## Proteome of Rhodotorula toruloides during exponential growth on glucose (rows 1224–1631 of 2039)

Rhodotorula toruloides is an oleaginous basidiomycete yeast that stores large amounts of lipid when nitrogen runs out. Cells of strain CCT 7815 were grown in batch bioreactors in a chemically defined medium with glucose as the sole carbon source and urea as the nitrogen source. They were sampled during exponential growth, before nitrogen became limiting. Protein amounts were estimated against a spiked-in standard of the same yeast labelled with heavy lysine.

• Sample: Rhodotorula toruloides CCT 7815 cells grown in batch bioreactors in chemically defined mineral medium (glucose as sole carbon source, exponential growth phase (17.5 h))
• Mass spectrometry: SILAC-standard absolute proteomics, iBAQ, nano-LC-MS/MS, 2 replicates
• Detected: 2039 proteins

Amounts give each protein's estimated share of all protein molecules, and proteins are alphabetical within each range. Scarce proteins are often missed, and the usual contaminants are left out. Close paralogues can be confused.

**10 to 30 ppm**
• cyn1 (Cyanate hydratase) [M7WNT1]
• INT6 (Eukaryotic translation initiation factor 3 subunit E) [M7WQJ2]
• NAT10 (RNA cytidine acetyltransferase) [M7XE50]
• PSD1 (Phosphatidylserine decarboxylase proenzyme 1, mitochondrial) [M7WX25]
• RHTO_00024 (Cystathionine beta-synthase) [M7X5H7]
• RHTO_00042 (Ankyrin repeat protein) [M7XNX3]
• RHTO_00056 (6-phosphofructo-2-kinase / fructose-2,6-bisphosphatase) [M7XZ85]
• RHTO_00098 (Pyruvate decarboxylase) [M7X6G2]
• RHTO_00176 (Paired amphipathic helix protein Sin3a) [M7XZK6]
• RHTO_00197 (Medium-chain acyl-CoA synthetase) [M7XPF9]
• RHTO_00225 (Glutathione peroxidase) [M7WYV4]
• RHTO_00230 (50S ribosomal protein l27) [M7WYV6]
• RHTO_00245 (DUF292-domain-containing protein) [M7WYW9]
• RHTO_00255 (Pre-mrna-splicing ATP-dependent RNA helicase DDX23/PRP28) [M7WYX7]
• RHTO_00286 (F-type H+-transporting ATPase subunit g) [M7XZU4]
• RHTO_00294 (Nonsense-mediated mRNA decay protein (Nmd5)) [M7X6A0]
• RHTO_00369 (Microtubule binding protein) [M7X6G0]
• RHTO_00371 (Mitochondrial inner membrane protease ATP23) [M7Y024]
• RHTO_00382 (KRR1 small subunit processome component) [M7XPV1]
• RHTO_00395 (Transcription regulator HTH, APSES-type) [M7WZ98]
• RHTO_00397 (Acyl-CoA dehydrogenase) [M7XPW4]
• RHTO_00401 (Glutamine synthetase) [M7Y051]
• RHTO_00404 (CCR4-NOT transcriptional complex subunit CAF120) [M7X6J3]
• RHTO_00418 (DNA-directed RNA polymerase subunit) [M7X7C7]
• RHTO_00428 (Eukaryotic translation initiation factor 3 62 kDa subunit) [M7X7D5]
• RHTO_00431 (Ubinuclein middle domain-containing protein) [M7Y086]
• RHTO_00451 (Zn(2)-C6 transcription factor) [M7Y0B1]
• RHTO_00520 (Uncharacterized protein) [M7WZL4]
• RHTO_00542 (Short-chain dehydrogenase/reductase SDR family protein) [M7XQC4]
• RHTO_00565 (Integral membrane protein) [M7WZR8]
• RHTO_00588 (COP9 signalosome complex subunit 1) [M7X7U0]
• RHTO_00640 (Dipeptidyl peptidase 3) [M7WW93]
• RHTO_00641 (Aldo/keto reductase) [M7WPA0]
• RHTO_00646 (1-phosphatidylinositol-4-phosphate 5-kinase) [M7WPA3]
• RHTO_00665 (CMP/dCMP deaminase, zinc-binding domain containing protein) [M7WWB7]
• RHTO_00685 (Mitochondrial trans-2-enoyl-CoA reductase) [M7WWD6]
• RHTO_00709 (Uncharacterized protein) [M7WX47]
• RHTO_00727 (Structural maintenance of chromosomes protein) [M7XQG4]
• RHTO_00735 (Nuclear pore complex protein Nup98-Nup96) [M7WWH7]
• RHTO_00748 (ATP-binding cassette, subfamily B (MDR/TAP), member 1) [M7XF55]
• RHTO_00787 (U4 tri-SnRNP-associated protein 1) [M7XQM1]
• RHTO_00800 (Periodic tryptophan protein 2) [M7WWN7]
• RHTO_00830 (Coronin 7) [M7WWR4]
• RHTO_00883 (Pre-mRNA-splicing factor CWC25) [M7XE83]
• RHTO_00909 (Coatomer protein complex, subunit epsilon) [M7WWD0]
• RHTO_00935 (5-3 exoribonuclease) [M7WVR8]
• RHTO_00955 (Ribosome biogenesis large subunit GTPase 1) [M7WVU2]
• RHTO_00974 (Antibiotic biosynthesis monooxygenase) [M7WWJ9]
• RHTO_00975 (Translation initiation factor 5B) [M7WVW4]
• RHTO_01030 (U1 snRNP-associated protein Usp102) [M7WW13]
• RHTO_01059 (RNA Polymerase II CTD phosphatase Fcp1) [M7WWU7]
• RHTO_01063 (RNA-binding protein Rnp24) [M7XER3]
• RHTO_01119 (DNA helicase) [M7WVM6]
• RHTO_01148 (Chitin synthase) [M7XP16]
• RHTO_01149 (Histone deacetylase 1/2) [M7XDP2]
• RHTO_01159 (Molybdopterin binding domain containing protein) [M7XDQ2]
• RHTO_01193 (Trafficking protein particle complex subunit BET3) [M7XP54]
• RHTO_01230 (Short-chain dehydrogenase/reductase SDR family protein) [M7WVY3]
• RHTO_01234 (CTLH domain-containing protein) [M7XDX2]
• RHTO_01238 (Endophilin-A) [M7XP92]
• RHTO_01261 (SH4 domain protein) [M7WVC6]
• RHTO_01286 (SWIB complex BAF60b domain-containing protein) [M7WVF1]
• RHTO_01321 (Ribosomal rna-processing protein 12) [M7XD11]
• RHTO_01350 (Urea carboxylase / allophanate hydrolase) [M7XNE0]
• RHTO_01364 (NADH dehydrogenase (Ubiquinone) 1 alpha subcomplex subunit 2) [M7WMI1]
• RHTO_01418 (Bet1-like protein) [M7WUP4]
• RHTO_01428 (Histone H4 acetyltransferase, NuA4 complex, Eaf6 family protein) [M7WUQ1]
• RHTO_01429 (Heat shock transcription factor) [M7WMP8]
• RHTO_01442 (Cohesin-associated protein Pds5) [M7WVC5]
• RHTO_01443 (Peptide alpha-N-acetyltransferase) [M7WUR2]
• RHTO_01460 (Clathrin assembly protein ap47) [M7XNR2]
• RHTO_01473 (DNA helicase) [M7WUT3]
• RHTO_01484 (DNA/RNA-binding protein Kin17 containing protein) [M7WMT8]
• RHTO_01491 (COP9 signalosome complex subunit 5) [M7XDG5]
• RHTO_01492 (Oxysterol-binding protein) [M7WVG4]
• RHTO_01493 (tRNA (Cytosine-5-)-methyltransferase) [M7WUV0]
• RHTO_01506 (ATP-dependent rna helicase dob1) [M7XDH7]
• RHTO_01530 (AP complex subunit sigma) [M7WUA5]
• RHTO_01540 (Ras GTPase-activating protein) [M7WUB4]
• RHTO_01545 (Calcium-activated chloride channel family protein) [M7WUB7]
• RHTO_01553 (CsbD-like family protein) [M7XMT4]
• RHTO_01605 (Cytochrome c oxidase, subunit VIa) [M7WUI0]
• RHTO_01628 (C6 transcription factor) [M7XMZ6]
• RHTO_01649 (Complex 1 LYR protein domain-containing protein) [M7XCS3]
• RHTO_01678 (Uncharacterized protein) [M7XN47]
• RHTO_01684 (Exosome complex exonuclease DIS3/RRP44) [M7XCW0]
• RHTO_01698 (Ribosomal lysine N-methyltransferase 4) [M7XN69]
• RHTO_01732 (3-methylcrotonyl-CoA carboxylase alpha subunit) [M7WMD7]
• RHTO_01745 (Squalene monooxygenase) [M7XBZ9]
• RHTO_01766 (Phosphoglucomutase) [M7WTV5]
• RHTO_01774 (ATP-dependent rrna helicase rrp3) [M7XMC5]
• RHTO_01778 (5-coumarate-CoA ligase) [M7WLE9]
• RHTO_01781 (DNA helicase) [M7WTW7]
• RHTO_01809 (Striatin-related protein) [M7XMF3]
• RHTO_01840 (Ubiquitin-conjugating enzyme E2 C) [M7XC82]
• RHTO_01850 (G2/M transition checkpoint protein Sum2) [M7XC90]
• RHTO_01872 (GATA transcription factor) [M7WTJ8]
• RHTO_01903 (Carnitine O-acetyltransferase) [M7WLQ0]
• RHTO_01931 (Glycoside hydrolase family 61 protein) [M7WU99]
• RHTO_01941 (Thioesterase superfamily protein) [M7WSL9]
• RHTO_01948 (Tafazzin family protein) [M7XLK9]
• RHTO_01973 (Protein-serine/threonine kinase) [M7XLN3]
• RHTO_02006 (Exosome complex component RRP4) [M7WTC2]
• RHTO_02047 (5-aminolevulinate synthase) [M7WSY2]
• RHTO_02069 (Ubiquitin-protein ligase molybdopterin-converting factor) [M7XLZ5]
• RHTO_02101 (RED-like domain containing protein) [M7WTP0]
• RHTO_02117 (Dynein intermediate chain, cytosolic) [M7WT57]
• RHTO_02129 (Zinc finger, ZPR1-type protein) [M7XM81]
• RHTO_02153 (Syntaxin 12/13) [M7WSV8]
• RHTO_02170 (Long chronological lifespan protein 2) [M7WT22]
• RHTO_02236 (Cytoskeleton assembly control protein Sla1) [M7XB15]
• RHTO_02250 (Pre-mRNA-splicing factor CLF1) [M7XL44]
• RHTO_02270 (Protein disulfide-isomerase A6) [M7WSB4]
• RHTO_02274 (RNA polymerase-associated protein RTF1) [M7WKN8]
• RHTO_02278 (Formin binding protein) [M7XB54]
• RHTO_02360 (Guanine nucleotide exchange factor) [M7WRS4]
• RHTO_02395 (Mitochondrial ABC transporter ATM) [M7XAM6]
• RHTO_02463 (Mannose-1-phosphate guanylyltransferase) [M7WK31]
• RHTO_02506 (Diphthine synthase) [M7XK58]
• RHTO_02508 (HD domain containing protein) [M7WRP7]
• RHTO_02512 (ADP-ribose pyrophosphatase) [M7XA01]
• RHTO_02521 (Cell polarity protein) [M7XK71]
• RHTO_02524 (Protein of ketopantoate reductase family) [M7WR78]
• RHTO_02592 (Protein disulfide oxidoreductase) [M7XA82]
• RHTO_02603 (cAMP-dependent protein kinase catalytic subunit) [M7WRY9]
• RHTO_02613 (Amidase) [M7WRZ9]
• RHTO_02622 (DNA methyltransferase 1-associated protein 1) [M7XAB1]
• RHTO_02644 (Ribosomal protein L32) [M7WRM5]
• RHTO_02648 (Indigoidine synthase A family protein) [M7WS41]
• RHTO_02676 (Ribosome biogenesis protein Tsr1) [M7X4B1]
• RHTO_02731 (Cohesin complex subunit SA-1/2) [M7X4G8]
• RHTO_02751 (Protein phosphatase 2 (Formerly 2A), regulatory subunit B) [M7X4I5]
• RHTO_02755 (GDSL Lipase/Acylhydrolase family protein) [M7XM87]
• RHTO_02776 (Calcium-transporting ATPase) [M7XMB0]
• RHTO_02798 (Acetyltransferase GNAT family) [M7X405]
• RHTO_02800 (3-hydroxybutyryl-CoA dehydrogenase) [M7XXS3]
• RHTO_02815 (26S protease regulatory subunit 7) [M7XXT6]
• RHTO_02820 (Type 2A phosphatase-associated protein 42) [M7XXU1]
• RHTO_02853 (Kinetochore-Ndc80 subunit Spc24) [M7X462]
• RHTO_02861 (GDSL Lipase/Acylhydrolase family protein) [M7XMK5]
• RHTO_02885 (ATP-dependent helicase NAM7) [M7WX11]
• RHTO_02896 (Nuclear pore complex protein Nup133) [M7XY08]
• RHTO_02927 (Splicing factor 3B subunit 3) [M7XMS6]
• RHTO_02931 (Actin cytoskeleton organization protein) [M7XY34]
• RHTO_02952 (5-oxoprolinase) [M7XMV4]
• RHTO_02962 (ATP-dependent metalloendopeptidase) [M7XMX4]
• RHTO_02968 (Chaperone regulator) [M7X591]
• RHTO_02980 (Ubiquitin carboxyl-terminal hydrolase) [M7WXC1]
• RHTO_03005 (Replication factor C subunit 2) [M7WXE3]
• RHTO_03039 (Nucleus protein) [M7X4Q9]
• RHTO_03057 (Glutathione S-transferase) [M7XN46]
• RHTO_03064 (Cell wall biogenesis protein) [M7X4T1]
• RHTO_03086 (Macro domain containing protein) [M7XYI9]
• RHTO_03103 (Proteophosphoglycan ppg4) [M7X5K6]
• RHTO_03105 (Methylenetetrahydrofolate reductase) [M7WXP1]
• RHTO_03107 (Pre-mRNA-splicing factor SYF2) [M7XN87]
• RHTO_03120 (MRS7 family protein) [M7WXQ2]
• RHTO_03160 (A-pheromone processing metallopeptidase ste23) [M7X518]
• RHTO_03175 (Microsomal glutathione S-transferase 3) [M7X532]
• RHTO_03187 (Zinc finger protein 622) [M7XYS1]
• RHTO_03215 (Uncharacterized protein) [M7X570]
• RHTO_03370 (Protein of eukaryotic translation initiation factor SUI1 family) [M7WQT7]
• RHTO_03385 (Duf89 domain protein) [M7WQV4]
• RHTO_03432 (ATP-dependent RNA helicase A) [M7XK23]
• RHTO_03459 (26S proteasome regulatory subunit N9) [M7WRM9]
• RHTO_03483 (Type II pantothenate kinase) [M7WIC9]
• RHTO_03493 (Cytochrome oxidase complex assembly protein) [M7WID5]
• RHTO_03563 (Splicing factor 3B subunit 1) [M7WII3]
• RHTO_03581 (VHS domain containing protein) [M7WR42]
• RHTO_03632 (Non-specific serine/threonine protein kinase) [M7X8T9]
• RHTO_03636 (Stress response protein NST1) [M7XIV0]
• RHTO_03638 (Mitochondrial intermediate peptidase) [M7WQD7]
• RHTO_03656 (von Willebrand factor, type A domain containing protein) [M7WI10]
• RHTO_03661 (Peroxisomal biogenesis factor 14) [M7WI15]
• RHTO_03668 (Cell cycle arrest in response to pheromone-related protein) [M7X8X2]
• RHTO_03678 (DNA-directed RNA polymerase) [M7X8Y2]
• RHTO_03719 (Phosphatidylethanolamine N-methyltransferase) [M7WQM5]
• RHTO_03776 (Acyl-coenzyme A oxidase) [M7XII7]
• RHTO_03800 (Peptidase S9 prolyl oligopeptidase active site domain protein) [M7WHP5]
• RHTO_03834 (Uncharacterized protein) [M7WPP3]
• RHTO_03869 (Nucleoside-diphosphate-sugar epimerases-like protein) [M7WPT4]
• RHTO_03901 (Pre-mRNA-processing protein 45) [M7XI87]
• RHTO_03911 (Delta-9 fatty acid desaturase) [M7XI95]
• RHTO_03981 (RanBP1 domain containing protein) [M7WHI3]
• RHTO_03989 (Proteolysis and peptidolysis-related protein) [M7WPZ7]
• RHTO_04023 (Pre-mRNA-processing factor 17) [M7WNX4]
• RHTO_04031 (Actin regulatory protein) [M7X7X8]
• RHTO_04069 (COP9 signalosome complex subunit 3) [M7WH61]
• RHTO_04072 (ATP-dependent rna helicase dhx8) [M7WPK7]
• RHTO_04079 (Splicing factor, arginine/serine-rich 4) [M7WH68]
• RHTO_04118 (VHS domain containing protein) [M7WP48]
• RHTO_04149 (Uncharacterized protein) [M7X7H5]
• RHTO_04206 (Non-specific serine/threonine protein kinase) [M7WNQ0]
• RHTO_04217 (Zinc finger protein 593) [M7WGV4]
• RHTO_04305 (V-type proton ATPase subunit) [M7WN84]
• RHTO_04318 (Sde2_N_Ubi domain-containing protein) [M7X793]
• RHTO_04329 (Nucleus protein) [M7X7A3]
• RHTO_04331 (Peptidyl-prolyl cis-trans isomerase, cyclophilin-type) [M7WNB6]
• RHTO_04378 (Pre-mRNA-processing factor SLU7) [M7WG30]
• RHTO_04410 (U4/U6 small nuclear ribonucleoprotein PRP3) [M7X6V1]
• RHTO_04431 (Protein of histidine phosphatase superfamily, clade-2) [M7WNL0]
• RHTO_04442 (Histone acetyltransferase) [M7WMY9]
• RHTO_04450 (Delta-aminolevulinic acid dehydratase) [M7X6Z4]
• RHTO_04461 (Probable acetate kinase) [M7WNN7]
• RHTO_04465 (Glutamine-tRNA ligase) [M7X709]
• RHTO_04536 (Expansin family protein) [M7X6P7]
• RHTO_04546 (Small ubiquitin-related modifier 3) [M7X6Q4]
• RHTO_04590 (DUF2235 family protein) [M7WUZ4]
• RHTO_04594 (Transcription elongation factor SPT5) [M7X268]
• RHTO_04610 (DUF155 domain-containing protein) [M7WV13]
• RHTO_04708 (Iron-containing alcohol dehydrogenase) [M7XKX2]
• RHTO_04752 (Zinc finger, C2H2-type domain containing protein) [M7XWE5]
• RHTO_04791 (Carboxymethylenebutenolidase) [M7WVJ2]
• RHTO_04841 (Actin ii (Centractin-like protein)) [M7WVP2]
• RHTO_04843 (Zinc metalloprotease) [M7XLA9]
• RHTO_04928 (Translational activator) [M7XWZ2]
• RHTO_04952 (Oligoribonuclease) [M7WW24]
• RHTO_04976 (Lipid binding protein) [M7X3B1]
• RHTO_05025 (Isochorismatase-like domain containing protein) [M7X419]
• RHTO_05039 (Glycogen debranching enzyme, glycoside hydrolase family 13 protein) [M7XLS6]
• RHTO_05055 (Putative methyltransferase c20orf7 mitochondrial) [M7X443]
• RHTO_05081 (Uncharacterized protein) [M7X3J6]
• RHTO_05094 (Zinc-binding oxidoreductase CipB) [M7XLX5]
• RHTO_05137 (Mitochondrial small subunit ribosomal protein S5e) [M7WMX0]
• RHTO_05140 (Glycosyltransferase family 69 protein) [M7XGD0]
• RHTO_05182 (RNA polymerase-associated protein LEO1) [M7WN39]
• RHTO_05252 (Maintenance of telomere capping protein 1) [M7X5Y3]
• RHTO_05263 (Protein phosphatase 2C family protein) [M7WML2]
• RHTO_05291 (D-amino-acid oxidase) [M7XG56]
• RHTO_05313 (5-oxoprolinase) [M7WMS7]
• RHTO_05327 (COBW domain containing protein 2) [M7X661]
• RHTO_05342 (DNA-directed RNA polymerases I, II, and III subunit RPABC1) [M7WM95]
• RHTO_05344 (Glucoamylase, glycoside hydrolase family 15 protein) [M7WEX1]
• RHTO_05371 (Smr domain-containing protein) [M7X5P4]
• RHTO_05385 (Syntaxin 5) [M7XFU2]
• RHTO_05386 (Protein phosphatase) [M7X5R0]
• RHTO_05404 (Phenylacetyl-CoA ligase) [M7WF31]
• RHTO_05479 (tRNA (guanine(26)-N(2))-dimethyltransferase) [M7WLH3]
• RHTO_05498 (Exportin-T) [M7WM58]
• RHTO_05514 (Phytanoyl-CoA dioxygenase family protein) [M7WLK7]
• RHTO_05523 (C-signal) [M7WM80]
• RHTO_05567 (GAF domain-containing protein) [M7WLW1]
• RHTO_05579 (D-arabinose 1-dehydrogenase) [M7WEJ4]
• RHTO_05605 (Cystathionine gamma-synthase) [M7XFG9]
• RHTO_05615 (RNA-processing, Lsm domain protein) [M7XFH6]
• RHTO_05632 (Protein serine/threonine kinase) [M7WE57]
• RHTO_05713 (SUMO-activating enzyme subunit 1) [M7XFB1]
• RHTO_05726 (Ser/Thr protein phosphatase family protein) [M7XES2]
• RHTO_05784 (Chorismate synthase) [M7WKX0]
• RHTO_05820 (Dihydrodipicolinate synthase) [M7XEK4]
• RHTO_05831 (2-hydroxyacid dehydrogenase) [M7X4I3]
• RHTO_05862 (Vacuolar sorting protein VPS24) [M7WL77]
• RHTO_05867 (Uncharacterized protein) [M7WKV6]
• RHTO_05942 (tRNA (Guanine-N7-)-methyltransferase subunit Trm82) [M7WK28]
• RHTO_05950 (Histone deacetylase 6/10) [M7X431]
• RHTO_05954 (Uncharacterized protein) [M7XE79]
• RHTO_05962 (Aryl-alcohol dehydrogenase) [M7WK50]
• RHTO_05998 (Voltage gated chloride channel domain-containing protein) [M7WDI1]
• RHTO_06009 (DUF3844 domain-containing protein) [M7X1L4]
• RHTO_06037 (Protein of GFA famliy) [M7XUV9]
• RHTO_06042 (Formate dehydrogenase) [M7XUW4]
• RHTO_06097 (Serine/threonine-protein phosphatase) [M7XV18]
• RHTO_06118 (PTK9 protein tyrosine kinase 9) [M7X1X4]
• RHTO_06183 (Proteophosphoglycan ppg4) [M7XJY8]
• RHTO_06259 (Cyclin H) [M7X2F1]
• RHTO_06277 (Signal recognition particle subunit SRP19) [M7XVM5]
• RHTO_06285 (Voltage gated chloride channel domain-containing protein) [M7X1V6]
• RHTO_06324 (Kinetochore protein NDC80) [M7X2K4]
• RHTO_06343 (Mitochondrial carrier protein, amino-acid transporter arg-13) [M7XKE6]
• RHTO_06370 (Uncharacterized protein) [M7X226]
• RHTO_06380 (NADPH2 dehydrogenase) [M7X236]
• RHTO_06407 (TEA domain family protein) [M7X3Y6]
• RHTO_06420 (RNA polymerase II accessory factor, Cdc73 family protein) [M7WDA2]
• RHTO_06426 (Mitochondrial import protein Mmp37) [M7XE45]
• RHTO_06473 (Nuclear pore complex protein Nup155) [M7WKJ0]
• RHTO_06474 (Agmatinase) [M7WJW5]
• RHTO_06548 (Vesicular-fusion protein Sec18) [M7WD04]
• RHTO_06582 (Golgi complex component Cog3) [M7WK60]
• RHTO_06584 (WD-repeat protein) [M7WCV4]
• RHTO_06664 (Vacuolar protein 8) [M7X374]
• RHTO_06693 (Thioredoxin reductase) [M7XD79]
• RHTO_06738 (Acyl-CoA dehydrogenase) [M7XIH3]
• RHTO_06796 (Translation Initiation factor eIF-4e) [M7X0D2]
• RHTO_06799 (Inositol hexakisphosphate and diphosphoinositol-pentakisphosphate kinase) [M7X0Y9]
• RHTO_06802 (Salicylate hydroxylase) [M7XU53]
• RHTO_06809 (GTP cyclohydrolase I) [M7X101]
• RHTO_06826 (Uncharacterized protein) [M7WT89]
• RHTO_06833 (Cytochrome P450, family 3, subfamily A) [M7XIT0]
• RHTO_06843 (Nicotinate phosphoribosyltransferase) [M7XIT7]
• RHTO_06882 (Nam9 protein, mitochondrial) [M7XUB5]
• RHTO_06960 (Protein of glucose/ribitol dehydrogenase family) [M7X0S1]
• RHTO_06965 (U4/U6 small nuclear ribonucleoprotein PRP31) [M7X0S4]
• RHTO_06984 (Trafficking protein particle complex subunit 2) [M7X1E7]
• RHTO_07013 (WD repeat and SOF domain-containing protein 1, WDSOF1) [M7XJ77]
• RHTO_07015 (rRNA processing protein Enp2) [M7X0W8]
• RHTO_07026 (GDP/GTP exchange factor Sec2p) [M7WTQ1]
• RHTO_07033 (Non-specific serine/threonine protein kinase) [M7XJ93]
• RHTO_07046 (Capsular associated protein) [M7WTR8]
• RHTO_07106 (Acetyl-CoA hydrolase) [M7WS38]
• RHTO_07118 (3-ketoacyl-coA thiolase peroxisomal A) [M7XHL1]
• RHTO_07148 (Uncharacterized protein) [M7XHN7]
• RHTO_07157 (Large subunit ribosomal protein L24e) [M7XT68]
• RHTO_07197 (20S-pre-rRNA D-site endonuclease NOB1) [M7XTA7]
• RHTO_07207 (Nucleolar protein 14) [M7XTB8]
• RHTO_07223 (Peptide alpha-N-acetyltransferase) [M7XHV7]
• RHTO_07238 (Phosphotyrosine protein phosphatase) [M7XHX2]
• RHTO_07242 (GYF domain containing protein) [M7XTG0]
• RHTO_07308 (Aldose 1-epimerase) [M7XI53]
• RHTO_07311 (Nuclear GTP-binding protein) [M7WSM5]
• RHTO_07328 (Adaptin ear-binding coat-associated protein 2) [M7XI76]
• RHTO_07344 (Pre-mRNA-splicing factor ISY1) [M7X0H6]
• RHTO_07353 (Aspartate aminotransferase) [M7XIA6]
• RHTO_07364 (Ribosome assembly protein 1) [M7X0J9]
• RHTO_07434 (HAM1-like N-terminal domain-containing protein) [M7WRA8]
• RHTO_07444 (MFS sugar transporter) [M7WRB9]
• RHTO_07449 (GTP cyclohydrolase II) [M7WRC4]
• RHTO_07451 (Peroxidase) [M7XGV7]
• RHTO_07476 (Vacuolar protein sorting-associated protein 45) [M7XGY3]
• RHTO_07523 (Urease accessory protein ureg) [M7WYM6]
• RHTO_07535 (Fructose-2,6-bisphosphatase) [M7XSI3]
• RHTO_07589 (pH signal transduction protein) [M7WRU1]
• RHTO_07626 (Ribosomal protein L1 superfamily protein) [M7XHD7]
• RHTO_07627 (Protein kinase C) [M7WZP3]
• RHTO_07641 (Leukotriene-A4 hydrolase) [M7XHE8]
• RHTO_07676 (Uroporphyrin-III C-methyltransferase) [M7XHH2]
• RHTO_07701 (Zn(2)-C6 transcription factor) [M7WXN8]
• RHTO_07717 (Cysteinyl-trna synthetase) [M7WQN8]
• RHTO_07722 (Pre-mRNA-processing factor 6) [M7WQP3]
• RHTO_07724 (Haloacid dehalogenase) [M7XG78]
• RHTO_07743 (Signal peptidase complex catalytic subunit SEC11) [M7XRM8]
• RHTO_07777 (Vacuolar protein-sorting protein BRO1) [M7WQT3]
• RHTO_07779 (ADP-ribosylation factor) [M7XGC1]
• RHTO_07783 (Casein kinase II subunit beta) [M7XRR1]
• RHTO_07813 (Saccharopepsin) [M7XRU1]
• RHTO_07829 (Protein of DUF1682 family) [M7XGG1]
• RHTO_07844 (D-arabinitol dehydrogenase) [M7XGH5]
• RHTO_07856 (DIS3-like exonuclease 2) [M7WYQ4]
• RHTO_07869 (Protein arginine N-methyltransferase 3) [M7XRZ5]
• RHTO_07885 (Serine/threonine protein kinase FSK) [M7XGL1]
• RHTO_07977 (Cysteine-rich PDZ-binding protein) [M7XFL2]
• RHTO_07979 (DNA primase large subunit) [M7WX04]
• RHTO_07983 (DNA-directed RNA polymerase subunit) [M7WXP2]
• RHTO_07997 (Nucleobase transmembrane transporter) [M7XFN2]
• RHTO_08021 (PaaI_thioesterase family protein, putative) [M7XR20]
• RHTO_08047 (Ras-related protein Rab-8A) [M7XFS8]
• RHTO_08054 (DUF3752 domain-containing protein) [M7WXA0]
• RHTO_08070 (Zinc finger, C2H2-type domain containing protein, transcription factor) [M7WQB4]
• RHTO_08072 (FAD-dependent pyridine nucleotide-disulfide oxidoreductase) [M7XFW0]
• RHTO_08077 (Secreted protein) [M7XFW5]
• RHTO_08079 (Pre-mRNA-splicing factor CWC25) [M7WXE2]
• RHTO_08114 (Replication factor C subunit 1) [M7WXI0]
• RHTO_08115 (E3 ubiquitin-protein ligase HUWE1) [M7WQH5]
• RHTO_08119 (Chromatin structure-remodeling complex subunit RSC8) [M7WXI5]
• RHTO_08143 (START-like domain protein) [M7WY79]
• RHTO_08154 (Allantoicase) [M7WXL3]
• RHTO_08159 (SFRS protein kinase) [M7WXL7]
• SEY1 (Protein SEY1) [M7XQN3]
• TRM8 (tRNA (guanine-N(7)-)-methyltransferase) [M7WQH3]

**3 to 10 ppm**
• RHTO_00444 (Signal recognition particle, SRP14 subunit) [M7X6M8]
• RHTO_00476 (3-ketoacyl-CoA thiolase, mitochondrial) [M7Y0E0]
• RHTO_00557 (Class V myosin) [M7XQE0]
• RHTO_00613 (Alpha-mannosidase, glycoside hydrolase family 38 protein) [M7X7W6]
• RHTO_00713 (26S proteasome non-ATPase regulatory subunit 10) [M7XF22]
• RHTO_00908 (WHIM1 domain-containing protein) [M7XEA7]
• RHTO_01037 (Ubiquitin-like protein ATG12) [M7XQ11]
• RHTO_01697 (Ribosomal RNA-processing protein 15) [M7WMA5]
• RHTO_01889 (Epidermal growth factor receptor substrate 15) [M7XMM2]
• RHTO_01960 (Phenylalanine ammonia-lyase) [M7WT69]
• RHTO_02267 (Pre-mrna-processing ATP-dependent RNA helicase DDX46/PRP5) [M7XBC2]
• RHTO_02311 (ELYS domain-containing protein) [M7XL66]
• RHTO_02361 (Arylesterase / paraoxonase) [M7WJW0]
• RHTO_02519 (Alcohol dehydrogenase) [M7WR73]
• RHTO_02583 (ABC transporter) [M7WRW9]
• RHTO_02782 (Pab1 binding protein) [M7X4L0]
• RHTO_03059 (2-oxoisovalerate dehydrogenase E1 component, beta subunit) [M7X4S8]
• RHTO_03111 (Transducin family protein/WD-40 repeat family protein) [M7XYK8]
• RHTO_03487 (Structural maintenance of chromosomes protein) [M7WQD9]
• RHTO_03596 (Oxidoreductase,Oxoglutarate/iron-dependent oxygenase family) [M7WR54]
• RHTO_03613 (DNA repair protein rad5) [M7WIM5]
• RHTO_03616 (Uncharacterized protein) [M7WR72]
• RHTO_03864 (Amidase family protein) [M7WPS9]
• RHTO_04011 (DnaJ family protein) [M7X7U5]
• RHTO_04388 (Transcription elongation factor Spt6) [M7WG40]
• RHTO_04502 (Nuclear pore complex protein Nup205) [M7WNA7]
• RHTO_04507 (Structural maintenance of chromosomes protein) [M7WNB2]
• RHTO_04516 (Dimeric alpha-beta barrel domain protein) [M7X6N3]
• RHTO_04672 (AMP-dependent synthetase and ligase) [M7XW70]
• RHTO_04957 (Long-chain acyl-CoA synthetase) [M7WW26]
• RHTO_04959 (RNA binding protein) [M7XLM2]
• RHTO_05077 (M protein repeat protein) [M7WWC5]
• RHTO_05398 (KH domain protein) [M7WLU4]
• RHTO_05571 (Aspartyl aminopeptidase) [M7X586]
• RHTO_05635 (Transcription factor) [M7WLH7]
• RHTO_05871 (Antiviral helicase SKI2) [M7X485]
• RHTO_05882 (Pol II transcription elongation factor) [M7WKW7]
• RHTO_06101 (SNF2 family helicase) [M7WU30]
• RHTO_06195 (ABC fatty acid transporter) [M7X1K7]
• RHTO_06198 (Golgi membrane protein) [M7XK08]
• RHTO_06256 (Calcium calmodulin-dependent protein kinase) [M7WUK3]
• RHTO_06717 (Homoisocitrate dehydrogenase) [M7XTU8]
• RHTO_06852 (26S proteasome regulatory subunit t3) [M7XU92]
• RHTO_07075 (NADH-ubiquinone oxidoreductase 64 kDa subunit) [M7WZ39]
• RHTO_07164 (mRNA transport regulator (Mtr10)) [M7X004]
• RHTO_07522 (Phytase) [M7WZC2]
• RHTO_07757 (Coiled-coil domain-containing protein 25) [M7WQR8]
• RHTO_07938 (ATP-dependent helicase STH1/SNF2) [M7WXJ2]
• RHTO_08023 (Sec20 family protein) [M7WXT9]
• RHTO_08088 (Ubiquitin carboxyl-terminal hydrolase) [M7WY30]